== Proteome of stallion (Equus caballus) spermatozoa, fresh and frozen-thawed pooled ==

Spermatozoa were collected from ejaculates of stallions. Each ejaculate was split, with one portion analysed fresh and another after cryopreservation and thawing, a routine practice in horse breeding that often lowers sperm motility and survival. This page combines both conditions to describe the overall protein content of stallion sperm.

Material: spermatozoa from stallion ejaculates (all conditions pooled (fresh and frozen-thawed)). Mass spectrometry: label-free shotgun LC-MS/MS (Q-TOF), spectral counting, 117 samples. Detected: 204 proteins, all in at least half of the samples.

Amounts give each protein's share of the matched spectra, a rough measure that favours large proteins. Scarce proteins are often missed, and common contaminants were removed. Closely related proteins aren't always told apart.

Tubulin alpha chain (LOC100072403): 3.7%; Tubulin beta chain (TUBB4A): 3.3%; ATP synthase subunit alpha (ATP5F1A): 3.2%; H(+)-transporting two-sector ATPase (ATP5F1B): 2.8%; Glyceraldehyde-3-phosphate dehydrogenase (GAPDHS): 2.2%; Acrosin (ACR): 2.2%; phosphopyruvate hydratase (ENO1): 2.1%; LRRC37A/B like protein 1 C-terminal domain-containing protein (LOC100063851): 2%; L-amino-acid oxidase (IL4I1): 1.8%; Outer dense fiber protein 2 (ODF2): 1.8%; Malate dehydrogenase (MDH2): 1.8%; hexokinase (HK1): 1.8%; Zona pellucida binding protein (ZPBP): 1.7%; 5'-nucleotidase, cytosolic IB (NT5C1B): 1.7%; IQ domain-containing protein N (A0A9L0S995): 1.6%; Saccharopine dehydrogenase-like oxidoreductase (SCCPDH): 1.5%; Peroxiredoxin-5 (A0A9L0TGT9): 1.4%; Acrosin-binding protein (ACRBP): 1.3%; 60 kDa heat shock protein, mitochondrial (HSPD1): 1.2%; A-kinase anchoring protein 4 (AKAP4): 1.1%; L-lactate dehydrogenase (LDHC): 1.1%.
Pyruvate dehydrogenase E1 component subunit beta (PDHB): 1.1%; ADP/ATP translocase (SLC25A31): 1.1%; Aconitate hydratase, mitochondrial (ACO2): 1%, seen in 113 of 117; RAB2B, member RAS onco family (RAB2B): 1%; Sperm acrosome associated 9 (SPACA9): 1%; Heat shock 70 kDa protein 1-like (HSPA1L): 1%; Sperm equatorial segment protein 1 (SPESP1): 0.94%; Cytochrome b-c1 complex subunit 2, mitochondrial (K9K4B9): 0.92%; Rhophilin associated tail protein 1 (ROPN1): 0.91%; Chromosome 5 C1orf56 homolog (A0A9L0SLJ4): 0.91%; Solute carrier family 2, facilitated glucose transporter member 3 (SLC2A3): 0.9%; Golgi associated RAB2B interactor family member 3 (GARIN3): 0.9%; Tubulin beta chain (TUBB2A): 0.85%; cAMP-dependent protein kinase type I-alpha regulatory subunit (PRKAR1A): 0.82%, seen in 115 of 117; Pyruvate dehydrogenase E1 component subunit alpha (PDHA2): 0.82%; ATP synthase peripheral stalk subunit OSCP, mitochondrial (ATP5PO): 0.78%, seen in 116 of 117; L-lactate dehydrogenase (LDHAL6B): 0.78%; Mitochondria-eating protein (SPATA18): 0.77%; Dihydrolipoyl dehydrogenase (DLD): 0.76%, seen in 116 of 117; Ciliary microtubule associated protein 1A (CIMAP1A): 0.76%, seen in 115 of 117; Sperm acrosome associated 1 (SPACA1): 0.72%.
Pyruvate kinase (PKM): 0.72%, seen in 113 of 117; A-kinase anchoring protein 3 (AKAP3): 0.66%; NADH-cytochrome b5 reductase (CYB5R2): 0.65%, seen in 113 of 117; cAMP-dependent protein kinase type II-alpha regulatory subunit (PRKAR2A): 0.63%, seen in 112 of 117; Heat shock-related 70 kDa protein 2 (HSPA2): 0.58%, seen in 106 of 117; Peroxiredoxin-6 (PRDX6): 0.58%, seen in 112 of 117; Acrosomal vesicle protein 1 (ACRV1): 0.58%; cAMP-dependent protein kinase catalytic subunit alpha (PRKACA): 0.57%, seen in 116 of 117; Isoaspartyl peptidase/L-asparaginase (ASRGL1): 0.56%, seen in 114 of 117; ATP synthase subunit gamma (ATP5F1C): 0.56%, seen in 110 of 117; Phosphoglycerate mutase (PGAM2): 0.55%, seen in 113 of 117; Calcium-binding tyrosine phosphorylation-regulated protein (CABYR): 0.53%, seen in 113 of 117; IZUMO family member 4 (IZUMO4): 0.51%; Dynein light chain LC8-type 2 (DYNLL2): 0.47%; Calmodulin 1 (A0A3Q2HKL5): 0.46%, seen in 113 of 117; Glucose-6-phosphate isomerase (GPI): 0.46%, seen in 116 of 117; 10 kDa heat shock protein, mitochondrial (HSPE1): 0.46%, seen in 114 of 117; 4-aminobutyrate aminotransferase, mitochondrial (ABAT): 0.45%, seen in 107 of 117; tryptase (LOC100067932): 0.45%, seen in 112 of 117; Superoxide dismutase (SOD3): 0.45%, seen in 111 of 117; Triosephosphate isomerase (TPI1): 0.45%.
ADP/ATP translocase (SLC25A5): 0.44%, seen in 116 of 117; Cytochrome c oxidase subunit 4 isoform 1, mitochondrial (COX4I1): 0.44%; Heat shock protein HSP 90-alpha (HSP90AA1): 0.43%, seen in 99 of 117; glycerol kinase (GK2): 0.43%, seen in 103 of 117; Lysozyme A (LYZL4): 0.43%, seen in 116 of 117; Actin related protein T3 (ACTRT3): 0.43%, seen in 103 of 117; Sperm acrosome membrane-associated protein 3 (SPACA3): 0.43%; Tubulin polymerization promoting protein family member 2 (TPPP2): 0.42%, seen in 113 of 117; Fibronectin type-II domain-containing protein (A0A3Q2HEG1): 0.42%, seen in 110 of 117; Citrate synthase (CS): 0.42%, seen in 115 of 117; Isocitrate dehydrogenase (IDH3A): 0.41%, seen in 109 of 117; Cytochrome c oxidase subunit 2 (MT-CO2): 0.41%; RAB2A, member RAS onco family (RAB2A): 0.41%, seen in 115 of 117; Phosphatidylethanolamine binding protein 4 (PEBP4): 0.4%, seen in 114 of 117; Spermatosis and centriole associated 1 (SPATC1): 0.4%, seen in 109 of 117; Dynein light chain (A0A9L0RNR2): 0.4%, seen in 116 of 117; Vesicle-associated membrane protein-associated protein A (VAPA): 0.38%, seen in 111 of 117; ATP synthase subunit beta (ATP5B): 0.38%; Superoxide dismutase (Mn-SOD): 0.38%; Adenylate kinase isoenzyme 1 (AK1): 0.36%, seen in 110 of 117; Cytochrome c oxidase subunit 7A2, mitochondrial (COX7A2): 0.35%.
F-actin-capping protein subunit alpha (LOC111773936): 0.34%, seen in 98 of 117; NMES1 (C1H15orf48): 0.34%; Cylicin N-terminal domain-containing protein (LOC100062681): 0.33%, seen in 115 of 117; Isoaspartyl peptidase/L-asparaginase (LOC100146450): 0.31%; Parkin coregulated (PACRG): 0.31%, seen in 115 of 117; Cytochrome c oxidase subunit 5A, mitochondrial (COX5A): 0.31%, seen in 116 of 117; Actin related protein T2 (ACTRT2): 0.29%, seen in 100 of 117; BTB domain-containing protein (LOC100066986): 0.29%, seen in 107 of 117; Transitional endoplasmic reticulum ATPase (VCP): 0.29%, seen in 105 of 117; ATP synthase peripheral stalk subunit d (ATP5PD): 0.28%; Acetyltransferase component of pyruvate dehydrogenase complex (DLAT): 0.27%, seen in 112 of 117; Mitochondrial succinyl-CoA ligase (GDP-forming) subunit alpha-like protein (K9K3M7): 0.27%, seen in 113 of 117; Coiled-coil domain containing 105 (CCDC105): 0.27%, seen in 91 of 117; Cytochrome c1, heme protein, mitochondrial (CYC1): 0.27%, seen in 108 of 117; Serine/threonine-protein phosphatase (PPP1CC): 0.27%, seen in 106 of 117; Fibronectin type-II domain-containing protein (A0A3Q2I719): 0.26%, seen in 115 of 117; Structural maintenance of chromosomes protein (SMC1A): 0.26%, seen in 113 of 117; Sperm acrosome associated 5 (LOC100061578): 0.25%, seen in 115 of 117; Fibronectin type-II domain-containing protein (LOC100070087): 0.25%, seen in 103 of 117; Radial spoke head 6 homolog A (RSPH6A): 0.24%, seen in 110 of 117; Izumo sperm-oocyte fusion 1 (IZUMO1): 0.24%, seen in 105 of 117.
Actin-like protein 7A (ACTL7A): 0.23%, seen in 97 of 117; Radial spoke head protein 9 homolog (RSPH9): 0.23%, seen in 92 of 117; Cylicin 1 (CYLC1): 0.23%, seen in 104 of 117; Pyruvate dehydrogenase E1 component subunit alpha (PDHA1): 0.23%, seen in 111 of 117; ATP binding cassette subfamily A member 14 (ABCA14): 0.22%, seen in 90 of 117; Zonadhesin (ZAN): 0.21%, seen in 93 of 117; Aldehyde dehydrogenase, mitochondrial (ALDH2): 0.2%, seen in 110 of 117; T-complex protein 1 subunit gamma (CCT3): 0.2%, seen in 87 of 117; Axonemal dynein light intermediate polypeptide 1 (DNALI1): 0.2%, seen in 93 of 117; Cytochrome b-c1 complex subunit Rieske, mitochondrial (UQCRFS1): 0.2%, seen in 97 of 117; Transmembrane protein 89 (A0A9L0SYS4): 0.2%, seen in 78 of 117; protein deglycase (PARK7): 0.2%, seen in 88 of 117; Transmembrane protein 190 (TMEM190): 0.19%, seen in 113 of 117; ATP synthase F(0) complex subunit g, mitochondrial (A0A9L0SKS8): 0.19%, seen in 104 of 117; Phosphoglycerate kinase 2 (PGK2): 0.19%, seen in 63 of 117; 2-oxoglutarate dehydrogenase complex component E1 (OGDH): 0.18%, seen in 87 of 117; Cilia and flagella associated protein 20 (CFAP20): 0.18%, seen in 106 of 117; Lysozyme D1 (LOC100055156): 0.18%, seen in 93 of 117; Family with sequence similarity 209 member B (LOC100054838): 0.18%, seen in 109 of 117; NADH dehydrogenase [ubiquinone] 1 alpha subcomplex subunit 6 (NDUFA6): 0.18%, seen in 116 of 117; Stabilizer of axonemal microtubules 1 (SAXO1): 0.17%, seen in 92 of 117.
Sperm surface protein Sp17 (SPA17): 0.17%, seen in 93 of 117; Seminal plasma protein HSP-1 (P81121): 0.17%, seen in 114 of 117; Fructose-bisphosphate aldolase (ALDOA): 0.17%, seen in 82 of 117; Citrate synthase (K9KCH3): 0.17%, seen in 116 of 117; Succinate dehydrogenase [ubiquinone] flavoprotein subunit, mitochondrial (SDHA): 0.17%, seen in 113 of 117; ATP synthase subunit b (ATP5PB): 0.16%, seen in 91 of 117; Tyrosine 3-monooxygenase/tryptophan 5-monooxygenase activation protein zeta (YWHAZ): 0.16%, seen in 80 of 117; Glyceraldehyde-3-phosphate dehydrogenase (GAPDH): 0.16%, seen in 105 of 117; Phospholipase B-like (PLBD1): 0.16%, seen in 109 of 117; Elongation factor Tu (TUFM): 0.16%, seen in 94 of 117; Cytochrome c oxidase subunit (COX6A1): 0.16%, seen in 94 of 117; Fibronectin type-II domain-containing protein (A0A5F5PKJ3): 0.16%, seen in 93 of 117; Dpy-19 like 2 (DPY19L2): 0.15%, seen in 74 of 117; Trifunctional enzyme subunit beta, mitochondrial (HADHB): 0.15%, seen in 109 of 117; Heat shock protein beta-9 (HSPB9): 0.15%, seen in 90 of 117; F-actin-capping protein subunit beta (CAPZB): 0.15%, seen in 79 of 117; NADH-ubiquinone oxidoreductase 75 kDa subunit, mitochondrial (NDUFS1): 0.15%, seen in 84 of 117; 3-hydroxyisobutyrate dehydrogenase (HIBADH): 0.14%, seen in 112 of 117; Angiotensin-converting enzyme (ACE): 0.14%, seen in 78 of 117; H1.7 linker histone, pseudo (A0A9L0T5M4): 0.14%, seen in 97 of 117; Palmitoyl-protein thioesterase ABHD10, mitochondrial (ABHD10): 0.14%, seen in 99 of 117.
Solute carrier family 49 member 3 (SLC49A3): 0.14%, seen in 105 of 117; Isocitrate dehydrogenase (IDH3B): 0.14%, seen in 83 of 117; Transcription factor A, mitochondrial (TFAM): 0.14%, seen in 77 of 117; Fumarate hydratase, mitochondrial (FH): 0.14%, seen in 110 of 117; Dynein light chain roadblock-type 2 (DYNLRB2): 0.13%, seen in 111 of 117; Phosphoinositide phospholipase C (PLCZ1): 0.13%, seen in 74 of 117; Cilia- and flagella-associated protein 57 (CFAP57): 0.13%, seen in 112 of 117; ATP synthase F(0) complex subunit f, mitochondrial (ATP5MF): 0.13%, seen in 116 of 117; Ciliary microtubule inner protein 2A (CIMIP2A): 0.12%, seen in 66 of 117; Kazal-like domain-containing protein (LOC106781590): 0.12%, seen in 100 of 117; Medium-chain specific acyl-CoA dehydrogenase, mitochondrial (ACADM): 0.12%, seen in 80 of 117; Succinate--CoA ligase (SUCLA2): 0.12%, seen in 84 of 117; Stress-70 protein, mitochondrial (HSPA9): 0.12%, seen in 79 of 117; Equatorin (A0A9L0TDE5): 0.12%, seen in 115 of 117; NADH dehydrogenase [ubiquinone] 1 alpha subcomplex subunit 13 (NDUFA13): 0.12%, seen in 115 of 117; T-complex protein 1 subunit alpha (TCP1): 0.11%, seen in 71 of 117; Synaptophysin like 1 (SYPL1): 0.11%, seen in 81 of 117; Tetratricopeptide repeat domain 39D (TTC39D): 0.1%, seen in 75 of 117; Mitochondrial 3-ketoacyl-CoA thiolase-like protein (ACAA2): 0.1%, seen in 101 of 117; Macrophage migration inhibitory factor (MIF): 0.1%, seen in 95 of 117; Kazal-like domain-containing protein (LOC102149479): 0.1%, seen in 78 of 117.
NADH dehydrogenase [ubiquinone] flavoprotein 2, mitochondrial (NDUFV2): 0.093%, seen in 100 of 117; Protein Flattop (CFAP126): 0.09%, seen in 103 of 117; Histone H2A (H2AC16): 0.088%, seen in 63 of 117; Cytochrome b-c1 complex subunit 8 (UQCRQ): 0.087%, seen in 98 of 117; BTB domain-containing protein (LOC111770646): 0.087%, seen in 67 of 117; non-specific serine/threonine protein kinase (A0A9L0TLF9): 0.086%, seen in 90 of 117; Isoleucine--tRNA ligase, mitochondrial (IARS2): 0.084%, seen in 79 of 117; Carnitine O-acetyltransferase (CRAT): 0.082%, seen in 77 of 117; T-complex protein 1 subunit beta (CCT2): 0.082%, seen in 59 of 117; Trifunctional enzyme subunit alpha, mitochondrial (HADHA): 0.082%, seen in 75 of 117; NADH dehydrogenase [ubiquinone] 1 alpha subcomplex subunit 9, mitochondrial (K9K273): 0.081%, seen in 74 of 117; T-complex protein 1 subunit theta (CCT8): 0.081%, seen in 64 of 117; U3 small nucleolar RNA-interacting protein 2 (IQCF1): 0.08%, seen in 75 of 117; Prohibitin (PHB1): 0.078%, seen in 63 of 117; Glutamine synthetase (GLUL): 0.077%, seen in 64 of 117; T-complex protein 1 subunit delta (CCT4): 0.076%, seen in 65 of 117; EF-hand domain-containing protein 1 (EFHC1): 0.076%, seen in 77 of 117; Superoxide dismutase [Cu-Zn] (SOD1): 0.073%, seen in 67 of 117; Cytochrome c oxidase subunit 6C (A0A3Q2IAA5): 0.068%, seen in 85 of 117; Sperm-associated antigen 6 (SPAG6): 0.065%, seen in 68 of 117; NADH dehydrogenase [ubiquinone] iron-sulfur protein 3, mitochondrial (NDUFS3): 0.064%, seen in 71 of 117.
Sodium/potassium-transporting ATPase subunit alpha (ATP1A4): 0.063%, seen in 69 of 117; Mitochondrial-processing peptidase subunit beta (PMPCB): 0.062%, seen in 70 of 117; Actin, cytoplasmic 1 (ACTB): 0.06%, seen in 64 of 117; Prohibitin (PHB2): 0.058%, seen in 62 of 117; Aspartate aminotransferase, mitochondrial (GOT2): 0.057%, seen in 60 of 117; Mitochondrial 28S ribosomal protein S360-like protein (K9K2V8): 0.057%, seen in 77 of 117; Proteasome subunit alpha type (PSMA5): 0.056%, seen in 66 of 117; NME/NM23 family member 7 (NME7): 0.055%, seen in 65 of 117; Ubiquitin-like protein NEDD8 (NEDD8): 0.051%, seen in 63 of 117; Actin like 9 (A0A3Q2HAZ2): 0.05%, seen in 60 of 117; Transmembrane protein 205 (TMEM205): 0.045%, seen in 65 of 117; Uncharacterized protein (LOC100629521): 0.045%, seen in 61 of 117; ATP synthase F1 subunit epsilon (A0A9L0RQ79): 0.041%, seen in 59 of 117; Phosphatidylinositol transfer protein alpha isoform (PITPNA): 0.04%, seen in 61 of 117; NADH dehydrogenase [ubiquinone] 1 alpha subcomplex subunit 5 (K9KEN6): 0.037%, seen in 60 of 117.

Tubulins, mitochondrial ATP synthase subunits and flagellar components such as ODF2 and AKAP4 sit near the top, as expected for a cell built around a motile tail. Sperm-specific energy-metabolism isoforms (GAPDHS, LDHC, PDHA2) and acrosomal proteins (acrosin, ACRBP, ZPBP, SPESP1) are also prominent. L-amino-acid oxidase (IL4I1) ranks high; this enzyme generates hydrogen peroxide. The values are percentage shares of total spectra, not absolute amounts. The replicates are repeat ejaculates from only 10 stallions, not independent individuals, and fresh and frozen-thawed samples are pooled.